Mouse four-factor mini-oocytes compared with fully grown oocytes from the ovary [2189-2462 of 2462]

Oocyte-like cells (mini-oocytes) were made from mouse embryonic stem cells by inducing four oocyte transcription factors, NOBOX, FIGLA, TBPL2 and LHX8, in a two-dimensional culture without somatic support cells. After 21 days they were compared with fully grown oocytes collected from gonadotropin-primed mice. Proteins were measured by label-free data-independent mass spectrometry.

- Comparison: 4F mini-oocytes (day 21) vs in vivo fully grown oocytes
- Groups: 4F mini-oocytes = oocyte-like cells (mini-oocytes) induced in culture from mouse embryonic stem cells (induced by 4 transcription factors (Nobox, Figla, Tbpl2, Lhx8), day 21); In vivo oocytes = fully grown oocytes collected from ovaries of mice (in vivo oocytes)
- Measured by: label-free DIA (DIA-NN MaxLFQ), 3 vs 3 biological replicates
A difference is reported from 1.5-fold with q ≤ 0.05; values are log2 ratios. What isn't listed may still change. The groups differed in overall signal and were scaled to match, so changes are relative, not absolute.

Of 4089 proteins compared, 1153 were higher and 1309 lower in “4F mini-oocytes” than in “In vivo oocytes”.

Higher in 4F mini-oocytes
Peroxisomal succinyl-coenzyme A thioesterase (Acot4): +0.7, 3/3 agree; U5 small nuclear ribonucleoprotein 40 kDa protein (Snrnp40): +0.7, 3/3 agree; Acetyl-CoA carboxylase 1 (Acaca): +0.7, 3/3 agree; NADH dehydrogenase [ubiquinone] iron-sulfur protein 6, mitochondrial (Ndufs6): +0.7, 3/3 agree; Large ribosomal subunit protein uL22 (Rpl17): +0.7, 3/3 agree; Heterogeneous nuclear ribonucleoprotein H (Hnrnph1): +0.7, 3/3 agree; Migration and invasion enhancer 1 (Mien1): +0.7, 3/3 agree; Coiled-coil and C2 domain-containing protein 1B (Cc2d1b): +0.7, 3/3 agree; Tonsoku-like protein (Tonsl): +0.7, 3/3 agree; Large ribosomal subunit protein mL64 (Gadd45gip1): +0.7, 3/3 agree; Apoptosis inhibitor 5 (Api5): +0.7, 3/3 agree; Protein virilizer homolog (Virma): +0.7, 3/3 agree; Secretory carrier-associated membrane protein 3 (Scamp3): +0.7, 3/3 agree; Tetratricopeptide repeat protein 9C (Ttc9c): +0.7, 3/3 agree; Progestin and adipoQ receptor family member 3 (Paqr3): +0.7, 3/3 agree; HECT domain E3 ubiquitin protein ligase 4 (Hectd4): +0.7, 3/3 agree; Catenin alpha-2 (Ctnna2): +0.7, 3/3 agree; Syndetin (Vps50): +0.7, 3/3 agree; Vitamin K epoxide reductase complex subunit 1-like protein 1 (Vkorc1l1): +0.7, 3/3 agree; 3-hydroxyacyl-CoA dehydrogenase type-2 (Hsd17b10): +0.7, 3/3 agree.
Large ribosomal subunit protein uL2 (Rpl8): +0.7, 3/3 agree; Copper homeostasis protein cutC homolog (Cutc): +0.7, 3/3 agree; Coiled-coil domain-containing protein 92 (Ccdc92): +0.7, 3/3 agree; Hydroxylysine kinase (Hykk): +0.7, 3/3 agree; Endoplasmic reticulum transmembrane helix translocase (Atp13a1): +0.7, 3/3 agree; V-type proton ATPase subunit H (Atp6v1h): +0.7, 3/3 agree; Non-selective voltage-gated ion channel VDAC1 (Vdac1): +0.7, 3/3 agree; Large ribosomal subunit protein uL23 (Rpl23a): +0.7, 3/3 agree; Metaxin-2 (Mtx2): +0.7, 3/3 agree; Ral GTPase-activating protein subunit alpha-2 (Ralgapa2): +0.7, 3/3 agree; Kelch-like protein 9 (Klhl9): +0.7, 3/3 agree; Protein mono-ADP-ribosyltransferase PARP4 (Parp4): +0.7, 3/3 agree; 26S proteasome non-ATPase regulatory subunit 6 (Psmd6): +0.7, 3/3 agree; Protein ERGIC-53 (Lman1): +0.7, 3/3 agree; TRIO and F-actin-binding protein (Triobp): +0.7, 3/3 agree; Kinesin-like protein KIF3A (Kif3a): +0.7, 3/3 agree; Multivesicular body subunit 12A (Mvb12a): +0.7, 3/3 agree; U4/U6 small nuclear ribonucleoprotein Prp31 (Prpf31): +0.7, 3/3 agree; E3 ubiquitin-protein ligase MYCBP2 (Mycbp2): +0.7, 3/3 agree; Beta-galactosidase-1-like protein 2 (Glb1l2): +0.7, 3/3 agree.
Glucose-induced degradation protein 4 homolog (Gid4): +0.7, 3/3 agree; Polypyrimidine tract-binding protein 2 (Ptbp2): +0.7, 3/3 agree; Heterogeneous nuclear ribonucleoprotein A/B (Hnrnpab): +0.7, 3/3 agree; Kinetochore protein NDC80 (Ndc80): +0.7, 3/3 agree; Inhibitor of nuclear factor kappa-B kinase subunit alpha (Chuk): +0.7, 3/3 agree; Adenylyl cyclase-associated protein 1 (Cap1): +0.7, 3/3 agree; Programmed cell death protein 6 (Pdcd6): +0.7, 3/3 agree; N-acetylglucosamine-1-phosphotransferase subunits alpha/beta (Gnptab): +0.7, 3/3 agree; SPRY domain-containing protein 7 (Spryd7): +0.7, 3/3 agree; Brefeldin A-inhibited guanine nucleotide-exchange protein 2 (Arfgef2): +0.7, 3/3 agree; Dual specificity protein phosphatase 23 (Dusp23): +0.7, 3/3 agree; Vacuolar protein-sorting-associated protein 25 (Vps25): +0.7, 3/3 agree; Protein NipSnap homolog 1 (Nipsnap1): +0.7, 3/3 agree; RuvB-like 2 (Ruvbl2): +0.7, 3/3 agree; Calcium-dependent secretion activator 2 (Cadps2): +0.7, 3/3 agree; Mitotic spindle assembly checkpoint protein MAD1 (Mad1l1): +0.7, 3/3 agree; Calnexin (Canx): +0.7, 3/3 agree; Kinesin-like protein KIF16B (Kif16b): +0.7, 3/3 agree; Pyridoxine-5'-phosphate oxidase (Pnpo): +0.7, 3/3 agree; Dipeptidyl peptidase 3 (Dpp3): +0.7, 3/3 agree.
A-kinase anchor protein 12 (Akap12): +0.7, 3/3 agree; Histone-lysine N-methyltransferase SETDB1 (Setdb1): +0.7, 3/3 agree; Ras GTPase-activating protein-binding protein 1 (G3bp1): +0.7, 3/3 agree; 3'(2'),5'-bisphosphate nucleotidase 1 (Bpnt1): +0.7, 3/3 agree; Cadherin-1 (Cdh1): +0.7, 3/3 agree; Long-chain fatty acid transport protein 4 (Slc27a4): +0.7, 3/3 agree; Serine/threonine-protein kinase TAO1 (Taok1): +0.6, 3/3 agree; D-beta-hydroxybutyrate dehydrogenase, mitochondrial (Bdh1): +0.6, 3/3 agree; Transcription elongation factor SPT6 (Supt6h): +0.6, 3/3 agree; Sorting nexin-15 (Snx15): +0.6, 3/3 agree; Large ribosomal subunit protein uL15m (Mrpl15): +0.6, 3/3 agree; Ankyrin repeat domain-containing protein 13A (Ankrd13a): +0.6, 3/3 agree; Extended synaptotagmin-1 (Esyt1): +0.6, 3/3 agree; Gamma-soluble NSF attachment protein (Napg): +0.6, 3/3 agree; Talin-1 (Tln1): +0.6, 3/3 agree; Ribosomal protein S6 kinase beta-2 (Rps6kb2): +0.6, 3/3 agree; Large ribosomal subunit protein uL13 (Rpl13a): +0.6, 3/3 agree; Haloacid dehalogenase-like hydrolase domain-containing protein 2 (Hdhd2): +0.6, 3/3 agree; Anoctamin-10 (Ano10): +0.6, 3/3 agree; Large ribosomal subunit protein uL22m (Mrpl22): +0.6, 3/3 agree.
D-dopachrome decarboxylase (Ddt): +0.6, 3/3 agree; Proton-coupled zinc antiporter SLC30A1 (Slc30a1): +0.6, 3/3 agree; Fumarate hydratase, mitochondrial (Fh): +0.6, 3/3 agree; C-Jun-amino-terminal kinase-interacting protein 3 (Mapk8ip3): +0.6, 3/3 agree; Transmembrane protein 214 (Tmem214): +0.6, 3/3 agree; Eukaryotic translation initiation factor 1b (Eif1b): +0.6, 3/3 agree; Transmembrane protein 50B (Tmem50b): +0.6, 3/3 agree; LIM domain kinase 2 (Limk2): +0.6, 3/3 agree; Cytochrome c oxidase subunit 5B, mitochondrial (Cox5b): +0.6, 3/3 agree; Transmembrane protein 87A (Tmem87a): +0.6, 3/3 agree; Bromodomain and WD repeat-containing protein 1 (Brwd1): +0.6, 3/3 agree; Gametocyte-specific factor 1 (Gtsf1): +0.6, 3/3 agree; DNA topoisomerase 3-beta-1 (Top3b): +0.6, 3/3 agree; Exosome RNA helicase MTR4 (Mtrex): +0.6, 3/3 agree; sn-1-specific diacylglycerol lipase ABHD11 (Abhd11): +0.6, 3/3 agree; Multiple inositol polyphosphate phosphatase 1 (Minpp1): +0.6, 3/3 agree; TELO2-interacting protein 2 (Tti2): +0.6, 3/3 agree; Serine/threonine-protein kinase 31 (Stk31): +0.6, 3/3 agree; Phosphopantothenate--cysteine ligase (Ppcs): +0.6, 3/3 agree; Ribosome biogenesis protein WDR12 (Wdr12): +0.6, 3/3 agree.
A-kinase anchor protein 13 (Akap13): +0.6, 3/3 agree; N-acetylglucosamine-6-phosphate deacetylase (Amdhd2): +0.6, 3/3 agree; Bromodomain-containing protein 8 (Brd8): +0.6, 3/3 agree; Serine/threonine-protein phosphatase 6 catalytic subunit (Ppp6c): +0.6, 3/3 agree; Ras association domain-containing protein 5 (Rassf5): +0.6, 3/3 agree; RNA polymerase-associated protein CTR9 homolog (Ctr9): +0.6, 3/3 agree; Anion exchange protein (Slc4a7): +0.6, 3/3 agree; Large ribosomal subunit protein eL8 (Rpl7a): +0.6, 3/3 agree; Secretory carrier-associated membrane protein 1 (Scamp1): +0.6, 3/3 agree; Large ribosomal subunit protein eL13 (Rpl13): +0.6, 3/3 agree; Equilibrative nucleoside transporter 2 (Slc29a2): +0.6, 3/3 agree; HAUS augmin-like complex subunit 5 (Haus5): +0.6, 3/3 agree; DNA-directed RNA polymerase III subunit RPC6 (Polr3f): +0.6, 3/3 agree; NADH dehydrogenase [ubiquinone] 1 alpha subcomplex subunit 12 (Ndufa12): +0.6, 3/3 agree; N-terminal Xaa-Pro-Lys N-methyltransferase 1 (Ntmt1): +0.6, 3/3 agree; Complex I assembly factor ACAD9, mitochondrial (Acad9): +0.6, 3/3 agree; von Willebrand factor A domain-containing protein 8 (Vwa8): +0.6, 3/3 agree; AP-3 complex subunit delta-1 (Ap3d1): +0.6, 3/3 agree; Isocitrate dehydrogenase [NADP] cytoplasmic (Idh1): +0.6, 3/3 agree; Transportin-2 (Tnpo2): +0.6, 3/3 agree.
COP9 signalosome complex subunit 8 (Cops8): +0.6, 3/3 agree; Alpha-tubulin N-acetyltransferase 1 (Atat1): +0.6, 3/3 agree; Adapter molecule crk (Crk): +0.6, 3/3 agree; Sphingosine-1-phosphate lyase 1 (Sgpl1): +0.6, 3/3 agree; Girdin (Ccdc88a): +0.6, 3/3 agree.

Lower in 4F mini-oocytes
Post-GPI attachment to proteins factor 6 (Pgap6): -0.7, 2/2 agree; Peptidyl-prolyl cis-trans isomerase FKBP4 (Fkbp4): -0.7, 3/3 agree; Protein PRRC2C (Prrc2c): -0.7, 3/3 agree; Triosephosphate isomerase (Tpi1): -0.7, 3/3 agree; NAD-dependent malic enzyme, mitochondrial (Me2): -0.7, 3/3 agree; GPI-anchor transamidase component GPAA1 (Gpaa1): -0.7, 3/3 agree; Guanine deaminase (Gda): -0.7, 3/3 agree; Unconventional myosin-Va (Myo5a): -0.7, 3/3 agree; DNA polymerase delta subunit 3 (Pold3): -0.7, 2/2 agree; Neuroserpin (Serpini1): -0.7, 3/3 agree; Tyrosyl-DNA phosphodiesterase 1 (Tdp1): -0.7, 3/3 agree; C-1-tetrahydrofolate synthase, cytoplasmic (Mthfd1): -0.7, 3/3 agree.
Perilipin-3 (Plin3): -0.7, 3/3 agree; Bis(5'-nucleosyl)-tetraphosphatase [asymmetrical] (Nudt2): -0.7, 3/3 agree; Protein disulfide-isomerase (P4hb): -0.7, 3/3 agree; Lysocardiolipin acyltransferase 1 (Lclat1): -0.7, 3/3 agree; Unconventional myosin-VI (Myo6): -0.7, 3/3 agree; AKT-interacting protein (Aktip): -0.7, 3/3 agree; IST1 homolog (Ist1): -0.7, 3/3 agree; Peptidyl-prolyl cis-trans isomerase FKBP8 (Fkbp8): -0.7, 3/3 agree; WD repeat-containing protein 48 (Wdr48): -0.7, 3/3 agree; Serine/threonine-protein kinase PLK1 (Plk1): -0.7, 3/3 agree; Sec1 family domain-containing protein 2 (Scfd2): -0.7, 3/3 agree; Lysophospholipase-like protein 1 (Lyplal1): -0.7, 3/3 agree.
Diacylglycerol kinase epsilon (Dgke): -0.7, 3/3 agree; Cytochrome c, somatic (Cycs): -0.7, 3/3 agree; Protein angel homolog 1 (Angel1): -0.7, 3/3 agree; Prohibitin 1 (Phb1): -0.7, 3/3 agree; Eukaryotic translation initiation factor 4E transporter (Eif4enif1): -0.7, 3/3 agree; Adrenocortical dysplasia protein (Acd): -0.7, 3/3 agree; Leucine zipper protein 1 (Luzp1): -0.7, 3/3 agree; Pyruvate kinase PKM (Pkm): -0.7, 3/3 agree; Enolase-phosphatase E1 (Enoph1): -0.7, 3/3 agree; Methylmalonyl CoA epimerase (Mcee): -0.7, 3/3 agree; F-box only protein 9 (Fbxo9): -0.7, 3/3 agree; NADP-dependent malic enzyme (Me1): -0.7, 3/3 agree.
Small VCP/p97-interacting protein (Svip): -0.7, 3/3 agree; Germinal-center associated nuclear protein (Mcm3ap): -0.7, 3/3 agree; Protein VAC14 homolog (Vac14): -0.7, 3/3 agree; RNA 3'-terminal phosphate cyclase (RtcA): -0.7, 3/3 agree; Separin (Espl1): -0.7, 3/3 agree; F-box/LRR-repeat protein 19 (Fbxl19): -0.7, 3/3 agree; DNA excision repair protein ERCC-6-like (Ercc6l): -0.7, 3/3 agree; Citrate synthase, mitochondrial (Cs): -0.7, 3/3 agree; Heat shock protein 105 kDa (Hsph1): -0.7, 3/3 agree; Replication protein A 70 kDa DNA-binding subunit (Rpa1): -0.7, 3/3 agree; Toll-interacting protein (Tollip): -0.7, 3/3 agree; Cytochrome c oxidase subunit 1 (Mtco1): -0.7, 3/3 agree.
Prominin-1 (Prom1): -0.7, 3/3 agree; RAB3A interacting protein (rabin3)-like 1 (Rab3il1): -0.7, 3/3 agree; Nuclear receptor-binding protein (Nrbp1): -0.7, 3/3 agree; Heat shock cognate 71 kDa protein (Hspa8): -0.7, 3/3 agree; Integrin-linked kinase-associated serine/threonine phosphatase 2C (Ilkap): -0.7, 3/3 agree; DnaJ homolog subfamily C member 5 (Dnajc5): -0.7, 3/3 agree; VIP36-like protein (Lman2l): -0.7, 3/3 agree; Protein adenylyltransferase SelO, mitochondrial (Selenoo): -0.7, 3/3 agree; Protein disulfide-isomerase TMX3 (Tmx3): -0.7, 3/3 agree; Tumor protein D52 (Tpd52): -0.7, 3/3 agree; Glucose-6-phosphate isomerase (Gpi): -0.7, 3/3 agree; Diacylglycerol kinase (Dgkk): -0.7, 3/3 agree.
Diphosphoinositol polyphosphate phosphohydrolase 1 (Nudt3): -0.7, 3/3 agree; (Lyso)-N-acylphosphatidylethanolamine lipase (Abhd4): -0.7, 3/3 agree; Casein kinase I isoform epsilon (Csnk1e): -0.7, 3/3 agree; Golgin subfamily A member 5 (Golga5): -0.7, 3/3 agree; CDK-activating kinase assembly factor MAT1 (Mnat1): -0.7, 3/3 agree; PCI domain-containing protein 2 (Pcid2): -0.7, 3/3 agree; NAD-dependent protein deacylase sirtuin-5, mitochondrial (Sirt5): -0.7, 3/3 agree; Mitochondrial 2-oxoglutarate/malate carrier protein (Slc25a11): -0.7, 3/3 agree; GEM-interacting protein (Gmip): -0.7, 3/3 agree; Serine/threonine-protein phosphatase 2A 65 kDa regulatory subunit A alpha isoform (Ppp2r1a): -0.7, 3/3 agree; Glutamine amidotransferase-like class 1 domain-containing protein 3, mitochondrial (Gatd3): -0.7, 3/3 agree; Refilin-A (Rflna): -0.7, 3/3 agree.
5'-AMP-activated protein kinase catalytic subunit alpha-1 (Prkaa1): -0.7, 3/3 agree; Proteasome subunit alpha type-6 (Psma6): -0.7, 3/3 agree; High mobility group protein B2 (Hmgb2): -0.7, 3/3 agree; E3 ubiquitin-protein ligase DZIP3 (Dzip3): -0.7, 3/3 agree; Tropomyosin 1, alpha (Tpm1): -0.7, 3/3 agree; F-actin-capping protein subunit alpha-2 (Capza2): -0.7, 3/3 agree; Ribonucleoside-diphosphate reductase large subunit (Rrm1): -0.7, 3/3 agree; Volume-regulated anion channel subunit LRRC8E (Lrrc8e): -0.7, 3/3 agree; U6 snRNA-associated Sm-like protein LSm6 (Lsm6): -0.7, 3/3 agree; Nuclear pore complex protein Nup98-Nup96 (Nup98): -0.7, 3/3 agree; Malate dehydrogenase, cytoplasmic (Mdh1): -0.7, 3/3 agree; Enoyl-[acyl-carrier-protein] reductase, mitochondrial (Mecr): -0.7, 3/3 agree.
Anaphase-promoting complex subunit 2 (Anapc2): -0.7, 3/3 agree; Importin subunit alpha-8 (Kpna7): -0.7, 3/3 agree; 26S proteasome non-ATPase regulatory subunit 5 (Psmd5): -0.7, 3/3 agree; Cytochrome c oxidase subunit 6B1 (Cox6b1): -0.6, 3/3 agree; Tetratricopeptide repeat protein 5 (Ttc5): -0.6, 3/3 agree; Lysosomal phospholipase A and acyltransferase (Pla2g15): -0.6, 3/3 agree; Ubiquitin carboxyl-terminal hydrolase 24 (Usp24): -0.6, 3/3 agree; 5'-3' exonuclease PLD3 (Pld3): -0.6, 3/3 agree; Dihydrofolate reductase (Dhfr): -0.6, 3/3 agree; Dolichyl-diphosphooligosaccharide--protein glycosyltransferase 48 kDa subunit (Ddost): -0.6, 3/3 agree; Tubulin gamma-1 chain (Tubg1): -0.6, 3/3 agree; E3 ubiquitin-protein ligase RNF25 (Rnf25): -0.6, 3/3 agree.
CTP synthase 2 (Ctps2): -0.6, 3/3 agree; Delta(14)-sterol reductase LBR (Lbr): -0.6, 3/3 agree; Rab GDP dissociation inhibitor beta (Gdi2): -0.6, 3/3 agree; Putative mitochondrial import inner membrane translocase subunit Tim8 A-B (Timm8a2): -0.6, 3/3 agree; Lymphokine-activated killer T-cell-originated protein kinase (Pbk): -0.6, 2/2 agree; Nucleoporin Nup37 (Nup37): -0.6, 3/3 agree; Glomulin (Glmn): -0.6, 3/3 agree; Cytoskeleton-associated protein 5 (Ckap5): -0.6, 3/3 agree; Fatty-acid amide hydrolase 1 (Faah): -0.6, 3/3 agree; TBC1 domain family member 15 (Tbc1d15): -0.6, 3/3 agree; SEC23-interacting protein (Sec23ip): -0.6, 3/3 agree; Protease-associated domain-containing protein 1 (Pradc1): -0.6, 3/3 agree.
Mitochondrial fission 1 protein (Fis1): -0.6, 3/3 agree; Serine/threonine-protein kinase DCLK2 (Dclk2): -0.6, 3/3 agree; Liprin-beta-2 (Ppfibp2): -0.6, 3/3 agree; Vacuolar protein sorting-associated protein 54 (Vps54): -0.6, 3/3 agree; Citramalyl-CoA lyase, mitochondrial (Clybl): -0.6, 3/3 agree; Ras-related protein Rab-32 (Rab32): -0.6, 3/3 agree; DENN domain-containing protein 4C (Dennd4c): -0.6, 3/3 agree; Actin-binding LIM protein 2 (Ablim2): -0.6, 3/3 agree; Integrin beta-1 (Itgb1): -0.6, 3/3 agree; Squalene synthase (Fdft1): -0.6, 3/3 agree; HEAT repeat-containing protein 6 (Heatr6): -0.6, 3/3 agree; Transcription factor A, mitochondrial (Tfam): -0.6, 3/3 agree.
Histone-lysine N-methyltransferase 2C (Kmt2c): -0.6, 3/3 agree; Peroxisomal ATPase PEX1 (Pex1): -0.6, 3/3 agree; Adenosine 3'-phospho 5'-phosphosulfate transporter 1 (Slc35b2): -0.6, 3/3 agree; E3 SUMO-protein ligase PIAS4 (Pias4): -0.6, 3/3 agree; Prefoldin subunit 5 (Pfdn5): -0.6, 3/3 agree; Phosphatidylinositol 4,5-bisphosphate 3-kinase catalytic subunit delta isoform (Pik3cd): -0.6, 3/3 agree; ATP-dependent RNA helicase DDX3X (Ddx3x): -0.6, 3/3 agree; Protein DOP1B (Dop1b): -0.6, 3/3 agree; NPC intracellular cholesterol transporter 1 (Npc1): -0.6, 3/3 agree; Phosphatidylinositol 3-kinase regulatory subunit alpha (Pik3r1): -0.6, 3/3 agree; Tumor susceptibility gene 101 protein (Tsg101): -0.6, 3/3 agree; Ubiquitin carboxyl-terminal hydrolase 19 (Usp19): -0.6, 3/3 agree.
Diphosphomevalonate decarboxylase (Mvd): -0.6, 3/3 agree; Trafficking protein particle complex 8 (Trappc8): -0.6, 3/3 agree; Nuclear distribution protein nudE-like 1 (Ndel1): -0.6, 3/3 agree; Zinc finger FYVE domain-containing protein 1 (Zfyve1): -0.6, 3/3 agree; Arginine-hydroxylase NDUFAF5, mitochondrial (Ndufaf5): -0.6, 3/3 agree; MMS19 nucleotide excision repair protein homolog (Mms19): -0.6, 3/3 agree; Nucleoporin NUP35 (Nup35): -0.6, 3/3 agree; Motile sperm domain-containing protein 2 (Mospd2): -0.6, 3/3 agree; Rho guanine nucleotide exchange factor 18 (Arhgef18): -0.6, 3/3 agree; Vesicle-associated membrane protein 7 (Vamp7): -0.6, 3/3 agree; DNA polymerase delta subunit 2 (Pold2): -0.6, 3/3 agree; Dynamin-like GTPase OPA1, mitochondrial (Opa1): -0.6, 3/3 agree.
Large ribosomal subunit protein mL44 (Mrpl44): -0.6, 3/3 agree; Ran-specific GTPase-activating protein (Ranbp1): -0.6, 3/3 agree; Peroxisomal ATPase PEX6 (Pex6): -0.6, 3/3 agree; Glyoxalase domain-containing protein 4 (Glod4): -0.6, 3/3 agree; Acylamino-acid-releasing enzyme (Apeh): -0.6, 3/3 agree.